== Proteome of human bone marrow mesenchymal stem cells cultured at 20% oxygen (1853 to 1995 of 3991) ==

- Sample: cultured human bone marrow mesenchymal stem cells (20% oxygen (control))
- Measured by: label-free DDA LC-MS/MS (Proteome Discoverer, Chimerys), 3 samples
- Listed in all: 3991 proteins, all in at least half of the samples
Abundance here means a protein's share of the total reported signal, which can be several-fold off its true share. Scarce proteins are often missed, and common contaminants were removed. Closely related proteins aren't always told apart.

1853. BDH2, Dehydrogenase/reductase SDR family member 6 | 31 ppm
1854. ABCF2, ATP-binding cassette sub-family F member 2 | 31 ppm
1855. HMGCL, Hydroxymethylglutaryl-CoA lyase, mitochondrial | 31 ppm
1856. MRTO4, mRNA turnover protein 4 homolog | 31 ppm
1857. TIMM50, Mitochondrial import inner membrane translocase subunit TIM50 | 31 ppm
1858. MSH6, DNA mismatch repair protein Msh6 | 31 ppm
1859. MRPL28, Large ribosomal subunit protein bL28m | 31 ppm
1860. RCC1, Regulator of chromosome condensation | 31 ppm
1861. TLN2, Talin-2 | 31 ppm
1862. BOLA2, BolA-like protein 2 | 31 ppm
1863. RAB5A, Ras-related protein Rab-5A | 31 ppm
1864. COPZ2, Coatomer subunit zeta-2 | 31 ppm
1865. ENOPH1, Enolase-phosphatase E1 | 31 ppm
1866. RMDN1, Regulator of microtubule dynamics protein 1 | 31 ppm
1867. EMC10, ER membrane protein complex subunit 10 | 31 ppm
1868. ADK, Adenosine kinase | 31 ppm
1869. NAT10, RNA cytidine acetyltransferase | 31 ppm
1870. PRMT3, Protein arginine N-methyltransferase 3 | 31 ppm
1871. UAP1L1, UDP-N-acetylhexosamine pyrophosphorylase-like protein 1 | 31 ppm
1872. CPSF6, Cleavage and polyadenylation specificity factor subunit 6 | 31 ppm
1873. LANCL1, Glutathione S-transferase LANCL1 | 31 ppm
1874. SYAP1, Synapse-associated protein 1 | 31 ppm
1875. COPS7B, COP9 signalosome complex subunit 7b | 31 ppm
1876. ACOX3, Peroxisomal acyl-coenzyme A oxidase 3 | 31 ppm
1877. ALDH3A2, Aldehyde dehydrogenase family 3 member A2 | 31 ppm
1878. ARF6, ADP-ribosylation factor 6 | 31 ppm
1879. PDCD11, Protein RRP5 homolog | 31 ppm
1880. CUL5, Cullin-5 | 31 ppm
1881. TM9SF4, Transmembrane 9 superfamily member 4 | 31 ppm
1882. STAMBP, STAM-binding protein | 31 ppm
1883. RPS21, Small ribosomal subunit protein eS21 | 30 ppm
1884. MBOAT7, Membrane-bound acylglycerophosphatidylinositol O-acyltransferase MBOAT7 | 30 ppm
1885. BCCIP, BRCA2 and CDKN1A-interacting protein | 30 ppm
1886. APPL1, DCC-interacting protein 13-alpha | 30 ppm
1887. FMO3, Flavin-containing monooxygenase 3 | 30 ppm
1888. SPART, Spartin | 30 ppm
1889. MRPL39, Large ribosomal subunit protein mL39 | 30 ppm
1890. SNRPA1, U2 small nuclear ribonucleoprotein A' | 30 ppm
1891. PTPN1, Tyrosine-protein phosphatase non-receptor type 1 | 30 ppm
1892. VASN, Vasorin | 30 ppm
1893. ITPR3, Inositol 1,4,5-trisphosphate-gated calcium channel ITPR3 | 30 ppm
1894. SLC27A4, Long-chain fatty acid transport protein 4 | 30 ppm
1895. NEDD8, Ubiquitin-like protein NEDD8 | 30 ppm
1896. VPS4B, Vacuolar protein sorting-associated protein 4B | 30 ppm
1897. UBE2O, (E3-independent) E2 ubiquitin-conjugating enzyme | 30 ppm
1898. BZW2, eIF5-mimic protein 1 | 30 ppm
1899. AIP, AH receptor-interacting protein | 30 ppm
1900. SNX12, Sorting nexin-12 | 30 ppm
1901. NAE1, NEDD8-activating enzyme E1 regulatory subunit | 30 ppm
1902. MRPL47, Large ribosomal subunit protein uL29m | 30 ppm
1903. SORD, Sorbitol dehydrogenase | 30 ppm
1904. SYNC, Syncoilin | 30 ppm
1905. EPS8, Epidermal growth factor receptor kinase substrate 8 | 30 ppm
1906. ECHDC1, Ethylmalonyl-CoA decarboxylase | 30 ppm
1907. PLSCR3, Phospholipid scramblase 3 | 30 ppm
1908. NFIX, Nuclear factor 1 X-type | 30 ppm
1909. SUN1, SUN domain-containing protein 1 | 29 ppm
1910. SLC12A9, Solute carrier family 12 member 9 | 29 ppm
1911. TGOLN2, Trans-Golgi network integral membrane protein 2 | 29 ppm
1912. BCAT1, Branched-chain-amino-acid aminotransferase, cytosolic | 29 ppm
1913. QDPR, Dihydropteridine reductase | 29 ppm
1914. DNMT1, DNA (cytosine-5)-methyltransferase 1 | 29 ppm
1915. BPNT1, 3'(2'),5'-bisphosphate nucleotidase 1 | 29 ppm
1916. SF3B6, Splicing factor 3B subunit 6 | 29 ppm
1917. OGA, Protein O-GlcNAcase | 29 ppm
1918. NUDT9, ADP-ribose pyrophosphatase, mitochondrial | 29 ppm
1919. SYNE3, Nesprin-3 | 29 ppm
1920. STUB1, E3 ubiquitin-protein ligase CHIP | 29 ppm
1921. B4GALT1, Beta-1,4-galactosyltransferase 1 | 29 ppm
1922. CYP1B1, Cytochrome P450 1B1 | 29 ppm
1923. ZC3H15, Zinc finger CCCH domain-containing protein 15 | 29 ppm
1924. PRPF4, U4/U6 small nuclear ribonucleoprotein Prp4 | 29 ppm
1925. SIPA1, Signal-induced proliferation-associated protein 1 | 29 ppm
1926. U2AF1, Splicing factor U2AF 35 kDa subunit | 29 ppm
1927. RAB8A, Ras-related protein Rab-8A | 29 ppm
1928. DAB2, Disabled homolog 2 | 29 ppm
1929. POGLUT2, Protein O-glucosyltransferase 2 | 29 ppm
1930. RBM4, RNA-binding protein 4 | 29 ppm
1931. CSNK2A2, Casein kinase II subunit alpha' | 29 ppm
1932. FKBP8, Peptidyl-prolyl cis-trans isomerase FKBP8 | 29 ppm
1933. ITPA, Inosine triphosphate pyrophosphatase | 29 ppm
1934. ACTR1B, Beta-centractin | 29 ppm
1935. UBA3, NEDD8-activating enzyme E1 catalytic subunit | 28 ppm
1936. RRP12, RRP12-like protein | 28 ppm
1937. HNRNPA0, Heterogeneous nuclear ribonucleoprotein A0 | 28 ppm
1938. EXOC4, Exocyst complex component 4 | 28 ppm
1939. DUSP3, Dual specificity protein phosphatase 3 | 28 ppm
1940. NUP88, Nuclear pore complex protein Nup88 | 28 ppm
1941. NPC2, NPC intracellular cholesterol transporter 2 | 28 ppm
1942. SH3KBP1, SH3 domain-containing kinase-binding protein 1 | 28 ppm
1943. EMC8, ER membrane protein complex subunit 8 | 28 ppm
1944. PSMB9, Proteasome subunit beta type-9 | 28 ppm
1945. ZFR, Zinc finger RNA-binding protein | 28 ppm
1946. RELCH, RAB11-binding protein RELCH | 28 ppm
1947. C1QBP, Complement component 1 Q subcomponent-binding protein, mitochondrial | 28 ppm
1948. PMM2, Phosphomannomutase 2 | 28 ppm
1949. NT5C2, Cytosolic purine 5'-nucleotidase | 28 ppm
1950. LOXL2, Lysyl oxidase homolog 2 | 28 ppm
1951. PSMF1, Proteasome inhibitor PI31 subunit | 28 ppm
1952. RAB21, Ras-related protein Rab-21 | 28 ppm
1953. RPLP2, Large ribosomal subunit protein P2 | 28 ppm
1954. DHX30, ATP-dependent RNA helicase DHX30 | 28 ppm
1955. AK5, Adenylate kinase isoenzyme 5 | 28 ppm
1956. HS2ST1, Heparan sulfate 2-O-sulfotransferase 1 | 28 ppm
1957. DUT, Deoxyuridine 5'-triphosphate nucleotidohydrolase, mitochondrial | 28 ppm
1958. PTRH2, Peptidyl-tRNA hydrolase 2, mitochondrial | 28 ppm
1959. MYO18A, Unconventional myosin-XVIIIa | 28 ppm
1960. COASY, Bifunctional coenzyme A synthase | 28 ppm
1961. PELP1, Proline-, glutamic acid- and leucine-rich protein 1 | 28 ppm
1962. RINT1, RAD50-interacting protein 1 | 27 ppm
1963. EIF2B1, Translation initiation factor eIF2B subunit alpha | 27 ppm
1964. KYAT3, Kynurenine--oxoglutarate transaminase 3 | 27 ppm
1965. OFD1, Centriole and centriolar satellite protein OFD1 | 27 ppm
1966. NPTN, Neuroplastin | 27 ppm
1967. GNG12, Guanine nucleotide-binding protein G(I)/G(S)/G(O) subunit gamma-12 | 27 ppm
1968. DOCK5, Dedicator of cytokinesis protein 5 | 27 ppm
1969. SCRIB, Protein scribble homolog | 27 ppm
1970. ALDH6A1, Methylmalonate-semialdehyde/malonate-semialdehyde dehydrogenase [acylating], mitochondrial | 27 ppm
1971. TSG101, Tumor susceptibility gene 101 protein | 27 ppm
1972. LIMS1, LIM and senescent cell antigen-like-containing domain protein 1 | 27 ppm
1973. L3HYPDH, Trans-3-hydroxy-L-proline dehydratase | 27 ppm
1974. CRAT, Carnitine O-acetyltransferase | 27 ppm
1975. GRK2, Beta-adrenergic receptor kinase 1 | 27 ppm
1976. FKBP15, FK506-binding protein 15 | 27 ppm
1977. SKIC8, Superkiller complex protein 8 | 27 ppm
1978. CDC73, Parafibromin | 27 ppm
1979. PLRG1, Pleiotropic regulator 1 | 27 ppm
1980. VPS16, Vacuolar protein sorting-associated protein 16 homolog | 27 ppm
1981. PPP4R1, Serine/threonine-protein phosphatase 4 regulatory subunit 1 | 27 ppm
1982. SLC1A5, Neutral amino acid transporter B(0) | 27 ppm
1983. SLC16A3, Monocarboxylate transporter 4 | 27 ppm
1984. SEPHS1, Selenide, water dikinase 1 | 27 ppm
1985. CYGB, Cytoglobin | 27 ppm
1986. RPS28, Small ribosomal subunit protein eS28 | 26 ppm
1987. AP1S1, AP-1 complex subunit sigma-1A | 26 ppm
1988. NIF3L1, NIF3-like protein 1 | 26 ppm
1989. TTC1, Tetratricopeptide repeat protein 1 | 26 ppm
1990. KLHL13, Kelch-like protein 13 | 26 ppm
1991. WDR82, WD repeat-containing protein 82 | 26 ppm
1992. FUT8, Alpha-(1,6)-fucosyltransferase | 26 ppm
1993. ALG5, Dolichyl-phosphate beta-glucosyltransferase | 26 ppm
1994. CPPED1, Serine/threonine-protein phosphatase CPPED1 | 26 ppm
1995. AKT1, RAC-alpha serine/threonine-protein kinase | 26 ppm